Title: ADP-ribosylglycohydrolase (CHLRE_11g477950v5), Chlamydomonas reinhardtii

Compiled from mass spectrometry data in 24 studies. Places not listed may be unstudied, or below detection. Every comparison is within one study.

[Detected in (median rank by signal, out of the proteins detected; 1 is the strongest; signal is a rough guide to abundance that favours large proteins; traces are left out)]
* cultured cells	no. 330 of 2600 (19 studies, middle half 210 to 390)

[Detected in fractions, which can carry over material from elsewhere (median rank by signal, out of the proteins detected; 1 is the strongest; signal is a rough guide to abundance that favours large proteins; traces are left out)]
* cultured cells, lipid droplets	no. 36 of 390 (1 study)
* cultured cells, membranes	no. 92 of 1800 (1 study)
* cultured cells, thylakoid membranes	no. 120 of 1300 (1 study)
* cultured cells, thylakoids	no. 260 of 2200 (1 study)
* cultured cells, mitochondria	no. 160 of 600 (1 study)
* thylakoids, BN-PAGE gel region	no. 200 of 820 (1 study)
* cultured cells, extracellular vesicles	no. 300 of 1400 (1 study)

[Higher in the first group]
* high light for 24 h vs normal light [Chlamydomonas reinhardtii cells grown photoautotrophically in TP medium (strains CC-124, CC-125 and CC-4375 IFT46::YFP)]: 1.7x (n=12)

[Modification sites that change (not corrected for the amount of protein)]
* S676 phosphorylation (CHLRE_11g477950v5): high light for 24 h vs normal light [Chlamydomonas reinhardtii cells grown photoautotrophically in TP medium (strains CC-124, CC-125 and CC-4375 IFT46::YFP)]: 2.4x higher (n=12)
* S909 phosphorylation (CHLRE_11g477950v5): high light for 24 h vs normal light [Chlamydomonas reinhardtii cells grown photoautotrophically in TP medium (strains CC-124, CC-125 and CC-4375 IFT46::YFP)]: 6x higher (n=12)
* S942 phosphorylation (CHLRE_11g477950v5): high light for 24 h vs normal light [Chlamydomonas reinhardtii cells grown photoautotrophically in TP medium (strains CC-124, CC-125 and CC-4375 IFT46::YFP)]: 11x higher (n=12)
* S951 phosphorylation (CHLRE_11g477950v5): high light for 24 h vs normal light [Chlamydomonas reinhardtii cells grown photoautotrophically in TP medium (strains CC-124, CC-125 and CC-4375 IFT46::YFP)]: 6.1x higher (n=12)
* S959 phosphorylation (CHLRE_11g477950v5): high light for 24 h vs normal light [Chlamydomonas reinhardtii cells grown photoautotrophically in TP medium (strains CC-124, CC-125 and CC-4375 IFT46::YFP)]: 3.4x higher (n=12)
* S959 phosphorylation (CHLRE_11g477950v5): PetD ΔN vs wild type [Chlamydomonas reinhardtii cells]: 2.3x lower (n=4)
* T657 phosphorylation (CHLRE_11g477950v5): PetD ΔN vs wild type [Chlamydomonas reinhardtii cells]: 1.6x lower (n=4)